**Sbk2 – Serine/threonine-protein kinase SBK2 in Mus musculus [P0C5K1]**

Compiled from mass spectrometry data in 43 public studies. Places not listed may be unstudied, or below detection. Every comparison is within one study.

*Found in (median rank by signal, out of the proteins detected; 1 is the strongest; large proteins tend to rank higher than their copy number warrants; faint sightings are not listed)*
* muscle-tendon junction  #480 of 3400 (1 study)
* soleus muscle  #780 of 4500 (6 studies, 480 to 1300)
* extensor digitorum longus muscle  #710 of 3400 (2 studies, 580 to 840)
* quadriceps muscle  #740 of 3100 (3 studies, 540 to 1400)
* skeletal muscle fibers  #520 of 1500 (3 studies, 280 to 1000)
* flexor digitorum brevis muscle  #580 of 1700 (1 study)
* gastrocnemius muscle  #870 of 3400 (5 studies, 530 to 1200)
* skeletal muscle  #1100 of 3200 (12 studies, middle half 870 to 1500)
* right atrium  #1500 of 5500 (2 studies, 1300 to 1700)
* tibialis anterior muscle  #1000 of 2500 (2 studies, 780 to 1300)
* left atrium  #1500 of 5300 (2 studies)
* tendon  #1400 of 3600 (1 study)
* triceps brachii muscle  #1000 of 2000 (1 study)
* rectus femoris muscle  #1600 of 2700 (1 study)
* diaphragm  #2500 of 6100 (1 study)
* right ventricle  #2300 of 4900 (3 studies, 1500 to 3500)
* heart left ventricle  #2300 of 5100 (2 studies, 1900 to 2800)
* heart  #2800 of 5100 (2 studies, 2600 to 2900)
* left ventricle  #2800 of 4800 (3 studies, 2000 to 3200)

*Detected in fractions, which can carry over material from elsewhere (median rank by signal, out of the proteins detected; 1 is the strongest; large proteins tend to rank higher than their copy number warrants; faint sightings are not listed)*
* gastrocnemius muscle, soluble fraction  #1100 of 4300 (1 study)
* brown adipose tissue, mitochondria  #1200 of 4300 (1 study)

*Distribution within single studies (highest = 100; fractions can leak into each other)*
* left atrium 100, right atrium 89, right ventricle 13, left ventricle 7

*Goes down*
* COX10 knockout vs wild type — gastrocnemius muscle of adult male mice — 4.4x (n=3)
* Rbm20 knockout vs wild type — NP-40 soluble fraction of left ventricles of 14-17 week old mice — 1.4x (n=4)
* Pkp2 conditional knockout vs control — right ventricle of mice — 1.9x (n=5)
* p300/CBP double knockout (day 3) vs wild type — tibialis anterior skeletal muscle of adult mice — 1.4x (n=3)
* p300/CBP double knockout (day 5) vs wild type — tibialis anterior skeletal muscle of adult mice — 1.4x (n=3)
* imiquimod with vehicle gel vs vehicle gel only — back skin of adult mice — 1.6x (n=6)

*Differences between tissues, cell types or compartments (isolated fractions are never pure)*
* left atrium vs left ventricle — heart tissue of mice — 15x higher (n=3)
* right atrium vs right ventricle — heart tissue of mice — 6.7x higher (n=3)
* tendon vs central muscle — soleus muscle of mice, dissected into parts — 3.9x lower (n=4)
* tendon vs muscle-tendon junction — soleus muscle of mice, dissected into parts — 3.1x lower (n=4)